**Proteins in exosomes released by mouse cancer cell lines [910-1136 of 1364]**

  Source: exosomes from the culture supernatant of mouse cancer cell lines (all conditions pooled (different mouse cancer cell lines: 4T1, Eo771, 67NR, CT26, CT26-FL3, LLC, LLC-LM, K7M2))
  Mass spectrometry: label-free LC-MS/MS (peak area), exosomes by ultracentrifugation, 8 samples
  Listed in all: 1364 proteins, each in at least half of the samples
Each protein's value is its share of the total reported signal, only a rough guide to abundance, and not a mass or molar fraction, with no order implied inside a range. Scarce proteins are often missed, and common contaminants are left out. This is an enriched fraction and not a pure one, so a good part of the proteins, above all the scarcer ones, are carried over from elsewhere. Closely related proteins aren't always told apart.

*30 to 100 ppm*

| Gene name | Description | Known location |
| --- | --- | --- |
| Aacs | Acetoacetyl-CoA synthetase | cytoplasm and cytosol |
| Abcc1 | Multidrug resistance-associated protein 1 | cell membrane and basolateral cell membrane |
| Abcc3 | Canalicular multispecific organic anion transporter 2 |  |
| Abracl | Costars family protein ABRACL |  |
| Acat2 | Acetyl-CoA acetyltransferase, cytosolic | cytoplasm and cytosol |
| Acat3 | Acetyl-Coenzyme A acetyltransferase 3 |  |
| Acot7 | Cytosolic acyl coenzyme A thioester hydrolase | cytoplasm and cytosol |
| Adh1 | Alcohol dehydrogenase 1 | cytoplasm |
| Aimp2 | Aminoacyl tRNA synthase complex-interacting multifunctional protein 2 | cytoplasm and cytosol |
| Angptl2 | Angiopoietin-related protein 2 | secreted |
| Angptl6 | Angiopoietin-related protein 6 | secreted |
| Ankfy1 | Rabankyrin-5 | cytoplasm and endosome membrane |
| Ankh | Mineralization regulator ANKH | cell membrane |
| Anp32b | Acidic leucine-rich nuclear phosphoprotein 32 family member B | nucleus |
| Ap2a1 | AP-2 complex subunit alpha-1 | cell membrane and membrane |
| Ap2m1 | AP-2 complex subunit mu |  |
| Arhgdib | Rho GDP-dissociation inhibitor 2 | cytoplasm and cytosol |
| Arl3 | ADP-ribosylation factor-like protein 3 |  |
| Arl8a | ADP-ribosylation factor-like protein 8A | late endosome membrane and lysosome |
| Aspn | Asporin | secreted and extracellular space |
| Atp5f1a | ATP synthase F(1) complex subunit alpha, mitochondrial | mitochondrion and cell membrane |
| Atp6ap2 | Renin receptor | endoplasmic reticulum and lysosome |
| Bzw2 | eIF5-mimic protein 1 | cytoplasm |
| Cacybp | Calcyclin-binding protein | nucleus and cytoplasm |
| Capg | Capping protein (Actin filament), gelsolin-like |  |
| Capn2 | Calpain-2 catalytic subunit | cytoplasm and cell membrane |
| Carhsp1 | Calcium-regulated heat stable protein 1 | cytoplasm and p-body |
| Cd109 | CD109 antigen | cell membrane |
| Cdc37 | Hsp90 co-chaperone Cdc37 | cytoplasm |
| Cdc42bpa | Serine/threonine-protein kinase MRCK alpha |  |
| Cdc42bpb | Serine/threonine-protein kinase MRCK beta | cytoplasm and cell membrane |
| Chmp1a | Charged multivesicular body protein 1a | cytoplasm and endosome membrane |
| Chmp3 | Charged multivesicular body protein 3 | cytoplasm and cytosol |
| Chp1 | Novel protein (1500003O03Rik) |  |
| Cmbl | Carboxymethylenebutenolidase homolog | cytoplasm and cytosol |
| Cnn2 | Calponin-2 |  |
| Cnn3 | Calponin-3 |  |
| Copa | Coatomer subunit alpha | cytoplasm and Golgi |
| Copb1 | Coatomer subunit beta | cytoplasm and Golgi |
| Copg1 | Coatomer subunit gamma-1 | cytoplasm and cytosol |
| Cops3 | COP9 signalosome complex subunit 3 | cytoplasm and nucleus |
| Cops5 | COP9 signalosome complex subunit 5 | cytoplasm and cytosol |
| Cp | Ceruloplasmin |  |
| Crmp1 | Crmp1 protein |  |
| Cs | Citrate synthase, mitochondrial | mitochondrion |
| Csad | Cysteine sulfinic acid decarboxylase |  |
| Ctnna2 | Catenin alpha-2 | cell membrane and cytoplasm |
| Ctps1 | CTP synthase 1 | cytoplasm and cytosol |
| Ctsb | Cathepsin B | lysosome and melanosome |
| Ctsd | Cathepsin D | lysosome and melanosome |
| Ctsz | Cathepsin Z | lysosome |
| Cttn | Cortactin, isoform CRA_a |  |
| Cyrib | CYFIP-related Rac1 interactor B | membrane and mitochondrion |
| Ddah2 | Putative hydrolase DDAH2 | cytoplasm and mitochondrion |
| Ddb1 | DNA damage-binding protein 1 | cytoplasm and nucleus |
| Ddx1 | ATP-dependent RNA helicase DDX1 | nucleus and cytoplasm |
| Ddx17 | Probable ATP-dependent RNA helicase DDX17 | nucleus and nucleolus |
| Dhx15 | ATP-dependent RNA helicase DHX15 | nucleus and nucleolus |
| Dhx9 | ATP-dependent RNA helicase A |  |
| Dip2b | Disco-interacting protein 2 homolog B | cell projection and dendrite |
| Dlg2 | Disks large homolog 2 |  |
| Dlg3 | Discs, large homolog 3 (Drosophila) |  |
| Dnajc7 | DnaJ homolog subfamily C member 7 | cytoplasm and nucleus |
| Dnm1l | Dynamin-1-like protein | cytoplasm and cytosol |
| Dock11 | Dedicator of cytokinesis protein 11 |  |
| Dock9 | Dedicator of cytokinesis protein 9 |  |
| Dpyd | Dihydropyrimidine dehydrogenase [NADP(+)] | cytoplasm |
| Dpysl3 | Dihydropyrimidinase-related protein 3 |  |
| Dync1li1 | Cytoplasmic dynein 1 light intermediate chain 1 | cytoplasm and chromosome |
| Efr3a | Protein EFR3 homolog A | cell membrane and cytoplasm |
| Eif3a | Eukaryotic translation initiation factor 3 subunit A | cytoplasm and cytoskeleton |
| Eif3c | Eukaryotic translation initiation factor 3 subunit C | cytoplasm |
| Eif3i | Eukaryotic translation initiation factor 3 subunit I | cytoplasm |
| Eif3l | Eukaryotic translation initiation factor 3 subunit L | cytoplasm |
| Eif3m | Eukaryotic translation initiation factor 3 subunit M | cytoplasm |
| Eif4h | Eukaryotic translation initiation factor 4H | cytoplasm and perinuclear region |
| Eif5 | Eukaryotic translation initiation factor 5 | cytoplasm |
| Elob | Elongin-B | nucleus |
| Ephx2 | Bifunctional epoxide hydrolase 2 | cytoplasm and peroxisome |
| Eps8 | Epidermal growth factor receptor kinase substrate 8 | cytoplasm and cell cortex |
| Erh | Enhancer of rudimentary homolog | nucleus |
| Gclc | Glutamate--cysteine ligase catalytic subunit |  |
| Gfpt2 | Glutamine--fructose-6-phosphate aminotransferase [isomerizing] 2 |  |
| Gipc2 | PDZ domain-containing protein GIPC2 | cytoplasm |
| Gmppb | Mannose-1-phosphate guanylyltransferase catalytic subunit beta | cytoplasm |
| Got1 | Aspartate aminotransferase, cytoplasmic | cytoplasm |
| Gpd1 | Glycerol-3-phosphate dehydrogenase [NAD(+)], cytoplasmic | cytoplasm |
| Gprc5a | G protein-coupled receptor, family C, group 5, member A |  |
| Gpx3 | Glutathione peroxidase 3 | secreted |
| Gspt1 | Eukaryotic peptide chain release factor GTP-binding subunit ERF3A |  |
| Gstm3 | Glutathione S-transferase Mu 3 | cytoplasm |
| Hgd | Homogentisate 1,2-dioxygenase |  |
| Hmgb1 | High mobility group protein B1 |  |
| Hmgcs1 | Hydroxymethylglutaryl-CoA synthase, cytoplasmic | cytoplasm |
| Hnrnpab | Heterogeneous nuclear ribonucleoprotein A/B | nucleus and cytoplasm |
| Hnrnpd | Heterogeneous nuclear ribonucleoprotein D0 | nucleus and cytoplasm |
| Hnrnpdl | Heterogeneous nuclear ribonucleoprotein D-like | nucleus and cytoplasm |
| Hnrnpf | Heterogeneous nuclear ribonucleoprotein F | nucleus and nucleoplasm |
| Hnrnph1 | Heterogeneous nuclear ribonucleoprotein H | nucleus and nucleoplasm |
| Hnrnph2 | Heterogeneous nuclear ribonucleoprotein H2 | nucleus and nucleoplasm |
| Hnrnpr | Heterogeneous nuclear ribonucleoprotein R |  |
| Hpcal1 | Hippocalcin-like protein 1 | membrane |
| Hyou1 | Hypoxia up-regulated protein 1 | endoplasmic reticulum |
| Igf1r | Tyrosine-protein kinase receptor |  |
| Isyna1 | Inositol-3-phosphate synthase 1 | cytoplasm |
| Itgb3 | Integrin beta-3 | cell membrane and cell projection |
| Itgb5 | Integrin beta-5 | cell membrane |
| Kars1 | Lysine--tRNA ligase | cytoplasm and cytosol |
| Kif5b | Kinesin-1 heavy chain | cytoplasm and cytoskeleton |
| Kpna4 | Importin subunit alpha-3 | cytoplasm and nucleus |
| Lnpep | Leucyl-cystinyl aminopeptidase | cell membrane and endomembrane system |
| Lpl | Lipoprotein lipase | cell membrane and secreted |
| Lrrc59 | Leucine-rich repeat-containing protein 59 | microsome membrane and endoplasmic reticulum |
| Lta4h | Leukotriene A-4 hydrolase | cytoplasm |
| Ltbp1 | Latent-transforming growth factor beta-binding protein 1 | secreted and extracellular space |
| Lxn | Latexin | cytoplasm |
| M6pr | Cation-dependent mannose-6-phosphate receptor | lysosome |
| Map1lc3b | Microtubule-associated protein 1 light chain 3 beta | cytoplasmic vesicle and autophagosome membrane |
| Mapre1 | Microtubule-associated protein RP/EB family member 1 | cytoplasm and cytoskeleton |
| Memo1 | Protein MEMO1 |  |
| Mgat2 | Alpha-1,6-mannosyl-glycoprotein 2-beta-N-acetylglucosaminyltransferase | Golgi |
| Myadm | Myeloid-associated differentiation marker | membrane |
| Myl12b | Myosin regulatory light chain 12B |  |
| Myl9 | Myosin regulatory light polypeptide 9 | cytoplasm and cytoskeleton |
| Naa15 | N-alpha-acetyltransferase 15, NatA auxiliary subunit |  |
| Naca | Nascent polypeptide-associated complex subunit alpha | cytoplasm and nucleus |
| Ncs1 | Neuronal calcium sensor 1 | Golgi and postsynaptic density |
| Ncstn | Nicastrin | membrane and cytoplasmic vesicle membrane |
| Neo1 | Neogenin |  |
| Nf1 | Neurofibromin | nucleus and nucleolus |
| Nid1 | Nidogen-1 | secreted and extracellular space |
| Nmral1 | NmrA-like family domain-containing protein 1 |  |
| Nmt1 | Glycylpeptide N-tetradecanoyltransferase 1 | cytoplasm and cytosol |
| Notch2 | Neurogenic locus notch homolog protein 2 | cell membrane and nucleus |
| Nptn | Neuroplastin | cell membrane and postsynaptic density |
| Nsf | Vesicle-fusing ATPase | cytoplasm |
| Ostf1 | Osteoclast-stimulating factor 1 |  |
| Pak2 | Serine/threonine-protein kinase PAK 2 | cytoplasm and nucleus |
| Palm | Paralemmin-1 | cell membrane and cell projection |
| Pcdhgc3 | Protein Pcdhga11 |  |
| Pdcd10 | Programmed cell death protein 10 | cytoplasm and Golgi |
| Pfas | Phosphoribosylformylglycinamidine synthase | cytoplasm |
| Pgls | 6-phosphogluconolactonase | cytoplasm |
| Phpt1 | 14 kDa phosphohistidine phosphatase | cytoplasm |
| Pi4ka | Phosphatidylinositol 4-kinase alpha | cytoplasm and cell membrane |
| Plaur | Urokinase plasminogen activator surface receptor | cell membrane and secreted |
| Plcg2 | 1-phosphatidylinositol 4,5-bisphosphate phosphodiesterase gamma-2 | membrane raft |
| Plekhb2 | Pleckstrin homology domain-containing family B member 2 | recycling endosome membrane |
| Plp2 | Proteolipid protein 2 | membrane |
| Plxnd1 | Plexin-D1 | cell membrane and cell projection |
| Ppp1r14b | Protein phosphatase 1 regulatory subunit 14B | cytoplasm |
| Ppp1r7 | Protein phosphatase 1 regulatory subunit 7 | nucleus |
| Prkar2a | cAMP-dependent protein kinase type II-alpha regulatory subunit |  |
| Prpf19 | Pre-mRNA-processing factor 19 | nucleus and nucleoplasm |
| Psma1 | Proteasome subunit alpha type-1 | cytoplasm and nucleus |
| Psma4 | Proteasome subunit alpha type-4 | cytoplasm and nucleus |
| Psmb1 | Proteasome subunit beta type-1 | cytoplasm and nucleus |
| Psmb6 | Proteasome subunit beta type-6 | cytoplasm and nucleus |
| Psmd14 | 26S proteasome non-ATPase regulatory subunit 14 |  |
| Psmd6 | 26S proteasome non-ATPase regulatory subunit 6 |  |
| Ptgr2 | Prostaglandin reductase 2 | cytoplasm |
| Ptpn11 | Tyrosine-protein phosphatase non-receptor type 11 | cytoplasm |
| Ptpra | Protein tyrosin phosphatase receptor type alpha |  |
| Ptprs | Receptor-type tyrosine-protein phosphatase S | cell membrane and cell projection |
| Pxn | Paxillin |  |
| Qdpr | Dihydropteridine reductase |  |
| Rabggta | Geranylgeranyl transferase type-2 subunit alpha |  |
| Racgap1 | Rac GTPase-activating protein 1 | nucleus and cytoplasm |
| Rasa3 | Ras GTPase-activating protein 3 |  |
| Rbbp4 | Histone-binding protein RBBP4 | nucleus and chromosome |
| Rbbp7 | Histone-binding protein RBBP7 |  |
| Rock2 | Rho-associated protein kinase 2 |  |
| Rp2 | Protein XRP2 | cell membrane and cell projection |
| Rpl29 | Large ribosomal subunit protein eL29 | cytoplasm |
| Rps17 | Small ribosomal subunit protein eS17 | cytoplasm and nucleus |
| Rps21 | Small ribosomal subunit protein eS21 | cytoplasm and cytosol |
| Rps27l | Small ribosomal subunit protein eS27-like |  |
| Rps6ka1 | Ribosomal protein S6 kinase |  |
| Rps6ka2 | Ribosomal protein S6 kinase alpha-2 | nucleus and cytoplasm |
| Rps6ka3 | Ribosomal protein S6 kinase alpha-3 | nucleus and cytoplasm |
| Ruvbl2 | RuvB-like 2 | nucleus and nucleoplasm |
| Scrib | Protein scribble homolog | cell membrane and cell junction |
| Septin6 | Septin-6 | cytoplasm and cytoskeleton |
| Sfpq | Splicing factor, proline- and glutamine-rich | nucleus and cytoplasm |
| Sh3kbp1 | SH3 domain-containing kinase-binding protein 1 | cytoplasm and cytoskeleton |
| Shmt2 | Serine hydroxymethyltransferase, mitochondrial | mitochondrion and cytoplasm |
| Skp1 | S-phase kinase-associated protein 1 |  |
| Slc25a3 | Solute carrier family 25 member 3 | mitochondrion |
| Slc29a1 | Equilibrative nucleoside transporter 1 | basolateral cell membrane and apical cell membrane |
| Slc5a3 | Sodium/myo-inositol cotransporter | apical cell membrane and basolateral cell membrane |
| Slc6a6 | Sodium- and chloride-dependent taurine transporter | cell membrane |
| Slc7a6 | Y+L amino acid transporter 2 | cell membrane |
| Smpd1 | Sphingomyelin phosphodiesterase | lysosome and lipid droplet |
| Snd1 | Staphylococcal nuclease domain-containing protein 1 | cytoplasm and nucleus |
| Snrpb | Small nuclear ribonucleoprotein-associated protein B | cytoplasm and cytosol |
| Sntb2 | Beta-2-syntrophin | membrane and cytoplasmic vesicle |
| Snx1 | Sorting nexin 1 |  |
| Snx12 | Sorting nexin 12 |  |
| Snx2 | Sorting nexin-2 | early endosome membrane and cell projection |
| Snx3 | Sorting nexin 3 |  |
| Snx6 | Sorting nexin-6 | early endosome membrane and cytoplasmic vesicle |
| Srp14 | Signal recognition particle 14 kDa protein | cytoplasm |
| Steap2 | Metalloreductase STEAP2 | cell membrane and endosome membrane |
| Steap3 | Metalloreductase STEAP3 | endosome membrane |
| Strap | Serine-threonine kinase receptor-associated protein | cytoplasm and nucleus |
| Stx12 | Syntaxin-12 | endosome membrane and Golgi |
| Tardbp | TAR DNA-binding protein 43 | nucleus and cytoplasm |
| Tgfbr3 | Transforming growth factor beta receptor type 3 |  |
| Tjp1 | Tight junction protein ZO-1 |  |
| Tkt | Transketolase |  |
| Tm9sf2 | Transmembrane 9 superfamily member 2 | endosome membrane and Golgi |
| Tm9sf3 | Transmembrane 9 superfamily member |  |
| Tmed10 | Transmembrane emp24 domain-containing protein 10 | endoplasmic reticulum and Golgi |
| Tnc | Tenascin | secreted and extracellular space |
| Ttyh3 | Protein tweety homolog 3 | cell membrane |
| Txndc5 | Thioredoxin domain-containing protein 5 |  |
| Txnl1 | Thioredoxin-like protein 1 | cytoplasm and nucleus |
| Txnrd1 | Thioredoxin reductase 1, cytoplasmic | cytoplasm |
| Uap1 | UDP-N-acetylhexosamine pyrophosphorylase |  |
| Ube2m | NEDD8-conjugating enzyme Ubc12 |  |
| Ubr4 | E3 ubiquitin-protein ligase UBR4 | cytoplasm and cytoskeleton |
| Ubtd1 | Ubiquitin domain-containing protein 1 |  |
| Unc5b | Netrin receptor UNC5B | cell membrane and membrane raft |
| Uso1 | General vesicular transport factor p115 | cytoplasm and cytosol |
| Usp9x | Ubiquitin carboxyl-terminal hydrolase |  |
| Vbp1 | Prefoldin subunit 3 | cytoplasm and nucleus |
| Wasf1 | Actin-binding protein WASF1 | cytoplasm and cytoskeleton |